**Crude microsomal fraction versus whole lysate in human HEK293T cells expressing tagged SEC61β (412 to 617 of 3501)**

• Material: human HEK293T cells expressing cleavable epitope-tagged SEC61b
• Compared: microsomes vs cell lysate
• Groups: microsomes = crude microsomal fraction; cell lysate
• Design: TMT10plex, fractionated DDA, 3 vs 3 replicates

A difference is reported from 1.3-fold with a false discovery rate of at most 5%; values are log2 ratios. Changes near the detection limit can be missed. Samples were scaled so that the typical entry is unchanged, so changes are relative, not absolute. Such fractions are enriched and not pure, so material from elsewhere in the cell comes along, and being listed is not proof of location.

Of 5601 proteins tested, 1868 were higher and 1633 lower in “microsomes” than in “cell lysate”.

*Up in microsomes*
{"Gene": "FTSJ3", "Log2 fold change": "+1.6", "Same direction in": "3/3"}
{"Gene": "TTC13", "Log2 fold change": "+1.6", "Same direction in": "3/3"}
{"Gene": "CLK2", "Log2 fold change": "+1.6", "Same direction in": "3/3"}
{"Gene": "RAB11FIP5", "Log2 fold change": "+1.6", "Same direction in": "3/3"}
{"Gene": "CCDC14", "Log2 fold change": "+1.6", "Same direction in": "3/3"}
{"Gene": "KIAA0319L", "Log2 fold change": "+1.6", "Same direction in": "3/3"}
{"Gene": "DDX24", "Log2 fold change": "+1.6", "Same direction in": "3/3"}
{"Gene": "MYCBP2", "Log2 fold change": "+1.6", "Same direction in": "3/3"}
{"Gene": "CPD", "Log2 fold change": "+1.6", "Same direction in": "3/3"}
{"Gene": "TMEM9", "Log2 fold change": "+1.6", "Same direction in": "3/3"}
{"Gene": "ATP2C1", "Log2 fold change": "+1.6", "Same direction in": "3/3"}
{"Gene": "SRSF10", "Log2 fold change": "+1.6", "Same direction in": "3/3"}
{"Gene": "RAB18", "Log2 fold change": "+1.6", "Same direction in": "3/3"}
{"Gene": "DIMT1", "Log2 fold change": "+1.6", "Same direction in": "3/3"}
{"Gene": "ZC3H3", "Log2 fold change": "+1.6", "Same direction in": "3/3"}
{"Gene": "POFUT1", "Log2 fold change": "+1.6", "Same direction in": "3/3"}
{"Gene": "YIPF5", "Log2 fold change": "+1.6", "Same direction in": "3/3"}
{"Gene": "OFD1", "Log2 fold change": "+1.6", "Same direction in": "3/3"}
{"Gene": "ATP13A3", "Log2 fold change": "+1.6", "Same direction in": "3/3"}
{"Gene": "BTBD9", "Log2 fold change": "+1.6", "Same direction in": "3/3"}
{"Gene": "XXYLT1", "Log2 fold change": "+1.6", "Same direction in": "3/3"}
{"Gene": "TRA2A", "Log2 fold change": "+1.6", "Same direction in": "3/3"}
{"Gene": "CCDC61", "Log2 fold change": "+1.6", "Same direction in": "3/3"}
{"Gene": "ATG9A", "Log2 fold change": "+1.6", "Same direction in": "3/3"}
{"Gene": "CERK", "Log2 fold change": "+1.6", "Same direction in": "3/3"}
{"Gene": "FYCO1", "Log2 fold change": "+1.6", "Same direction in": "3/3"}
{"Gene": "SLC12A6", "Log2 fold change": "+1.6", "Same direction in": "3/3"}
{"Gene": "STBD1", "Log2 fold change": "+1.6", "Same direction in": "3/3"}
{"Gene": "ZSCAN22", "Log2 fold change": "+1.6", "Same direction in": "3/3"}
{"Gene": "PRKCQ", "Log2 fold change": "+1.6", "Same direction in": "3/3"}
{"Gene": "PXMP4", "Log2 fold change": "+1.6", "Same direction in": "3/3"}
{"Gene": "TTLL5", "Log2 fold change": "+1.6", "Same direction in": "3/3"}
{"Gene": "HELZ2", "Log2 fold change": "+1.6", "Same direction in": "3/3"}
{"Gene": "GOSR2", "Log2 fold change": "+1.6", "Same direction in": "3/3"}
{"Gene": "TMED5", "Log2 fold change": "+1.6", "Same direction in": "3/3"}
{"Gene": "ZNF337", "Log2 fold change": "+1.6", "Same direction in": "3/3"}
{"Gene": "ERGIC1", "Log2 fold change": "+1.5", "Same direction in": "3/3"}
{"Gene": "MSI1", "Log2 fold change": "+1.5", "Same direction in": "3/3"}
{"Gene": "ZC3H14", "Log2 fold change": "+1.5", "Same direction in": "3/3"}
{"Gene": "DCP2", "Log2 fold change": "+1.5", "Same direction in": "3/3"}
{"Gene": "SLC38A1", "Log2 fold change": "+1.5", "Same direction in": "3/3"}
{"Gene": "RPS18", "Log2 fold change": "+1.5", "Same direction in": "3/3"}
{"Gene": "TMEM134", "Log2 fold change": "+1.5", "Same direction in": "3/3"}
{"Gene": "ZC3H8", "Log2 fold change": "+1.5", "Same direction in": "3/3"}
{"Gene": "UBXN8", "Log2 fold change": "+1.5", "Same direction in": "3/3"}
{"Gene": "ATXN2", "Log2 fold change": "+1.5", "Same direction in": "3/3"}
{"Gene": "BTBD2", "Log2 fold change": "+1.5", "Same direction in": "3/3"}
{"Gene": "RSL24D1", "Log2 fold change": "+1.5", "Same direction in": "3/3"}
{"Gene": "CEP78", "Log2 fold change": "+1.5", "Same direction in": "3/3"}
{"Gene": "ERP44", "Log2 fold change": "+1.5", "Same direction in": "3/3"}
{"Gene": "SNX14", "Log2 fold change": "+1.5", "Same direction in": "3/3"}
{"Gene": "DICER1", "Log2 fold change": "+1.5", "Same direction in": "3/3"}
{"Gene": "RAB11FIP1", "Log2 fold change": "+1.5", "Same direction in": "3/3"}
{"Gene": "ATP6V0A1", "Log2 fold change": "+1.5", "Same direction in": "3/3"}
{"Gene": "MSI2", "Log2 fold change": "+1.5", "Same direction in": "3/3"}
{"Gene": "ENDOD1", "Log2 fold change": "+1.5", "Same direction in": "3/3"}
{"Gene": "TMEM165", "Log2 fold change": "+1.5", "Same direction in": "3/3"}
{"Gene": "TFRC", "Log2 fold change": "+1.5", "Same direction in": "3/3"}
{"Gene": "PAM", "Log2 fold change": "+1.5", "Same direction in": "3/3"}
{"Gene": "GNL3", "Log2 fold change": "+1.5", "Same direction in": "3/3"}
{"Gene": "PBXIP1", "Log2 fold change": "+1.5", "Same direction in": "3/3"}
{"Gene": "PABPC4", "Log2 fold change": "+1.5", "Same direction in": "3/3"}
{"Gene": "TGFB1", "Log2 fold change": "+1.5", "Same direction in": "3/3"}
{"Gene": "RNF213", "Log2 fold change": "+1.5", "Same direction in": "3/3"}
{"Gene": "ZNF275", "Log2 fold change": "+1.5", "Same direction in": "3/3"}
{"Gene": "STX7", "Log2 fold change": "+1.5", "Same direction in": "3/3"}
{"Gene": "PPIB", "Log2 fold change": "+1.5", "Same direction in": "3/3"}
{"Gene": "ESYT1", "Log2 fold change": "+1.5", "Same direction in": "3/3"}
{"Gene": "RRP1B", "Log2 fold change": "+1.5", "Same direction in": "3/3"}
{"Gene": "SUCO", "Log2 fold change": "+1.5", "Same direction in": "3/3"}
{"Gene": "MYEF2", "Log2 fold change": "+1.5", "Same direction in": "3/3"}
{"Gene": "NOP53", "Log2 fold change": "+1.5", "Same direction in": "3/3"}
{"Gene": "RBM8A", "Log2 fold change": "+1.5", "Same direction in": "3/3"}
{"Gene": "SLC41A1", "Log2 fold change": "+1.5", "Same direction in": "3/3"}
{"Gene": "ZCCHC3", "Log2 fold change": "+1.5", "Same direction in": "3/3"}
{"Gene": "SORL1", "Log2 fold change": "+1.5", "Same direction in": "3/3"}
{"Gene": "GNL3L", "Log2 fold change": "+1.5", "Same direction in": "3/3"}
{"Gene": "GOLM1", "Log2 fold change": "+1.5", "Same direction in": "3/3"}
{"Gene": "RPS25", "Log2 fold change": "+1.5", "Same direction in": "3/3"}
{"Gene": "LYSMD4", "Log2 fold change": "+1.5", "Same direction in": "3/3"}
{"Gene": "LMTK2", "Log2 fold change": "+1.5", "Same direction in": "3/3"}
{"Gene": "RPS4X", "Log2 fold change": "+1.5", "Same direction in": "3/3"}
{"Gene": "HM13", "Log2 fold change": "+1.5", "Same direction in": "3/3"}
{"Gene": "UTP23", "Log2 fold change": "+1.5", "Same direction in": "3/3"}
{"Gene": "WDFY1", "Log2 fold change": "+1.5", "Same direction in": "3/3"}
{"Gene": "RALY", "Log2 fold change": "+1.5", "Same direction in": "3/3"}
{"Gene": "LRP11", "Log2 fold change": "+1.5", "Same direction in": "3/3"}
{"Gene": "NOC3L", "Log2 fold change": "+1.5", "Same direction in": "3/3"}
{"Gene": "SLC9A6", "Log2 fold change": "+1.5", "Same direction in": "3/3"}
{"Gene": "SOX13", "Log2 fold change": "+1.5", "Same direction in": "3/3"}
{"Gene": "SMIM7", "Log2 fold change": "+1.5", "Same direction in": "3/3"}
{"Gene": "GRAMD4", "Log2 fold change": "+1.5", "Same direction in": "3/3"}
{"Gene": "TARBP2", "Log2 fold change": "+1.5", "Same direction in": "3/3"}
{"Gene": "METTL18", "Log2 fold change": "+1.5", "Same direction in": "3/3"}
{"Gene": "SNX13", "Log2 fold change": "+1.5", "Same direction in": "3/3"}
{"Gene": "NUCB1", "Log2 fold change": "+1.5", "Same direction in": "3/3"}
{"Gene": "CALR", "Log2 fold change": "+1.4", "Same direction in": "3/3"}
{"Gene": "SLC12A4", "Log2 fold change": "+1.4", "Same direction in": "3/3"}
{"Gene": "EDC4", "Log2 fold change": "+1.4", "Same direction in": "3/3"}
{"Gene": "NRCAM", "Log2 fold change": "+1.4", "Same direction in": "3/3"}
{"Gene": "HERC1", "Log2 fold change": "+1.4", "Same direction in": "3/3"}
{"Gene": "MAP3K1", "Log2 fold change": "+1.4", "Same direction in": "3/3"}
{"Gene": "SURF6", "Log2 fold change": "+1.4", "Same direction in": "3/3"}

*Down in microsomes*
{"Symbol": "CLPB", "Log2 fold change": -1.3, "Same direction in": "3/3"}
{"Symbol": "ATF7IP", "Log2 fold change": -1.3, "Same direction in": "3/3"}
{"Symbol": "METTL14", "Log2 fold change": -1.3, "Same direction in": "3/3"}
{"Symbol": "TPR", "Log2 fold change": -1.3, "Same direction in": "3/3"}
{"Symbol": "IMMT", "Log2 fold change": -1.3, "Same direction in": "3/3"}
{"Symbol": "TOMM70", "Log2 fold change": -1.3, "Same direction in": "3/3"}
{"Symbol": "STOML2", "Log2 fold change": -1.3, "Same direction in": "3/3"}
{"Symbol": "ACOT13", "Log2 fold change": -1.3, "Same direction in": "3/3"}
{"Symbol": "FASTKD2", "Log2 fold change": -1.3, "Same direction in": "3/3"}
{"Symbol": "HDLBP", "Log2 fold change": -1.3, "Same direction in": "3/3"}
{"Symbol": "VDAC2", "Log2 fold change": -1.3, "Same direction in": "3/3"}
{"Symbol": "NASP", "Log2 fold change": -1.3, "Same direction in": "3/3"}
{"Symbol": "GTPBP3", "Log2 fold change": -1.3, "Same direction in": "3/3"}
{"Symbol": "PTCD3", "Log2 fold change": -1.3, "Same direction in": "3/3"}
{"Symbol": "LETM1", "Log2 fold change": -1.3, "Same direction in": "3/3"}
{"Symbol": "BCL2L13", "Log2 fold change": -1.3, "Same direction in": "3/3"}
{"Symbol": "HADHB", "Log2 fold change": -1.3, "Same direction in": "3/3"}
{"Symbol": "TOMM5", "Log2 fold change": -1.3, "Same direction in": "3/3"}
{"Symbol": "AASS", "Log2 fold change": -1.3, "Same direction in": "3/3"}
{"Symbol": "MRPS31", "Log2 fold change": -1.3, "Same direction in": "3/3"}
{"Symbol": "ABCB10", "Log2 fold change": -1.3, "Same direction in": "3/3"}
{"Symbol": "CORO7", "Log2 fold change": -1.3, "Same direction in": "3/3"}
{"Symbol": "ELAC2", "Log2 fold change": -1.3, "Same direction in": "3/3"}
{"Symbol": "SPRYD4", "Log2 fold change": -1.3, "Same direction in": "3/3"}
{"Symbol": "MRPS15", "Log2 fold change": -1.3, "Same direction in": "3/3"}
{"Symbol": "H3-7", "Log2 fold change": -1.3, "Same direction in": "3/3"}
{"Symbol": "PDP2", "Log2 fold change": -1.3, "Same direction in": "3/3"}
{"Symbol": "RBM12", "Log2 fold change": -1.3, "Same direction in": "3/3"}
{"Symbol": "ARID3A", "Log2 fold change": -1.3, "Same direction in": "3/3"}
{"Symbol": "MRPL58", "Log2 fold change": -1.3, "Same direction in": "3/3"}
{"Symbol": "MRPS5", "Log2 fold change": -1.3, "Same direction in": "3/3"}
{"Symbol": "ALAS1", "Log2 fold change": -1.3, "Same direction in": "3/3"}
{"Symbol": "FARS2", "Log2 fold change": -1.3, "Same direction in": "3/3"}
{"Symbol": "MTNAP1", "Log2 fold change": -1.3, "Same direction in": "3/3"}
{"Symbol": "YARS2", "Log2 fold change": -1.3, "Same direction in": "3/3"}
{"Symbol": "CDK5RAP1", "Log2 fold change": -1.3, "Same direction in": "3/3"}
{"Symbol": "SMC1A", "Log2 fold change": -1.3, "Same direction in": "3/3"}
{"Symbol": "MTERF3", "Log2 fold change": -1.3, "Same direction in": "3/3"}
{"Symbol": "TOMM22", "Log2 fold change": -1.3, "Same direction in": "3/3"}
{"Symbol": "COX5A", "Log2 fold change": -1.3, "Same direction in": "3/3"}
{"Symbol": "EYA3", "Log2 fold change": -1.2, "Same direction in": "3/3"}
{"Symbol": "XRCC4", "Log2 fold change": -1.2, "Same direction in": "3/3"}
{"Symbol": "MRPL24", "Log2 fold change": -1.2, "Same direction in": "3/3"}
{"Symbol": "ADNP2", "Log2 fold change": -1.2, "Same direction in": "3/3"}
{"Symbol": "MRPL10", "Log2 fold change": -1.2, "Same direction in": "3/3"}
{"Symbol": "USF2", "Log2 fold change": -1.2, "Same direction in": "3/3"}
{"Symbol": "DNAJC11", "Log2 fold change": -1.2, "Same direction in": "3/3"}
{"Symbol": "FKBP1A", "Log2 fold change": -1.2, "Same direction in": "3/3"}
{"Symbol": "MMAB", "Log2 fold change": -1.2, "Same direction in": "3/3"}
{"Symbol": "UBTF", "Log2 fold change": -1.2, "Same direction in": "3/3"}
{"Symbol": "DLAT", "Log2 fold change": -1.2, "Same direction in": "3/3"}
{"Symbol": "PRDX5", "Log2 fold change": -1.2, "Same direction in": "3/3"}
{"Symbol": "JADE1", "Log2 fold change": -1.2, "Same direction in": "3/3"}
{"Symbol": "DGLUCY", "Log2 fold change": -1.2, "Same direction in": "3/3"}
{"Symbol": "TARS2", "Log2 fold change": -1.2, "Same direction in": "3/3"}
{"Symbol": "DCXR", "Log2 fold change": -1.2, "Same direction in": "3/3"}
{"Symbol": "PDP1", "Log2 fold change": -1.2, "Same direction in": "3/3"}
{"Symbol": "MRPS27", "Log2 fold change": -1.2, "Same direction in": "3/3"}
{"Symbol": "SDHB", "Log2 fold change": -1.2, "Same direction in": "3/3"}
{"Symbol": "TMEM65", "Log2 fold change": -1.2, "Same direction in": "3/3"}
{"Symbol": "ACOT1", "Log2 fold change": -1.2, "Same direction in": "3/3"}
{"Symbol": "LEO1", "Log2 fold change": -1.2, "Same direction in": "3/3"}
{"Symbol": "COX5B", "Log2 fold change": -1.2, "Same direction in": "3/3"}
{"Symbol": "BCAT2", "Log2 fold change": -1.2, "Same direction in": "3/3"}
{"Symbol": "TRMT11", "Log2 fold change": -1.2, "Same direction in": "3/3"}
{"Symbol": "NONO", "Log2 fold change": -1.2, "Same direction in": "3/3"}
{"Symbol": "COX7A2", "Log2 fold change": -1.2, "Same direction in": "3/3"}
{"Symbol": "MORC3", "Log2 fold change": -1.2, "Same direction in": "3/3"}
{"Symbol": "POGZ", "Log2 fold change": -1.2, "Same direction in": "3/3"}
{"Symbol": "CBX3", "Log2 fold change": -1.2, "Same direction in": "3/3"}
{"Symbol": "NDUFS1", "Log2 fold change": -1.2, "Same direction in": "3/3"}
{"Symbol": "ANP32E", "Log2 fold change": -1.2, "Same direction in": "3/3"}
{"Symbol": "SFXN1", "Log2 fold change": -1.2, "Same direction in": "3/3"}
{"Symbol": "RLF", "Log2 fold change": -1.2, "Same direction in": "3/3"}
{"Symbol": "MRPL40", "Log2 fold change": -1.2, "Same direction in": "3/3"}
{"Symbol": "NDUFAF7", "Log2 fold change": -1.2, "Same direction in": "3/3"}
{"Symbol": "DRAP1", "Log2 fold change": -1.2, "Same direction in": "3/3"}
{"Symbol": "SPG7", "Log2 fold change": -1.2, "Same direction in": "3/3"}
{"Symbol": "ARHGAP5", "Log2 fold change": -1.2, "Same direction in": "3/3"}
{"Symbol": "GINS1", "Log2 fold change": -1.2, "Same direction in": "3/3"}
{"Symbol": "ARMC1", "Log2 fold change": -1.2, "Same direction in": "3/3"}
{"Symbol": "SSRP1", "Log2 fold change": -1.2, "Same direction in": "3/3"}
{"Symbol": "TFAM", "Log2 fold change": -1.2, "Same direction in": "3/3"}
{"Symbol": "MICOS13", "Log2 fold change": -1.2, "Same direction in": "3/3"}
{"Symbol": "TDRKH", "Log2 fold change": -1.2, "Same direction in": "3/3"}
{"Symbol": "CNN2", "Log2 fold change": -1.2, "Same direction in": "3/3"}
{"Symbol": "LUC7L3", "Log2 fold change": -1.2, "Same direction in": "3/3"}
{"Symbol": "TIPIN", "Log2 fold change": -1.2, "Same direction in": "3/3"}
{"Symbol": "TIMM13", "Log2 fold change": -1.1, "Same direction in": "3/3"}
{"Symbol": "PTGES2", "Log2 fold change": -1.1, "Same direction in": "3/3"}
{"Symbol": "H4C1", "Log2 fold change": -1.1, "Same direction in": "3/3"}
{"Symbol": "ASB6", "Log2 fold change": -1.1, "Same direction in": "3/3"}
{"Symbol": "TIMMDC1", "Log2 fold change": -1.1, "Same direction in": "3/3"}
{"Symbol": "MRPL49", "Log2 fold change": -1.1, "Same direction in": "3/3"}
{"Symbol": "KIFC1", "Log2 fold change": -1.1, "Same direction in": "3/3"}
{"Symbol": "JADE3", "Log2 fold change": -1.1, "Same direction in": "3/3"}
{"Symbol": "ACP6", "Log2 fold change": -1.1, "Same direction in": "3/3"}
{"Symbol": "PNISR", "Log2 fold change": -1.1, "Same direction in": "3/3"}
{"Symbol": "CCNH", "Log2 fold change": -1.1, "Same direction in": "3/3"}
{"Symbol": "TSFM", "Log2 fold change": -1.1, "Same direction in": "3/3"}
{"Symbol": "HDGFL2", "Log2 fold change": -1.1, "Same direction in": "3/3"}
{"Symbol": "MTPN", "Log2 fold change": -1.1, "Same direction in": "3/3"}
{"Symbol": "LYPLA1", "Log2 fold change": -1.1, "Same direction in": "3/3"}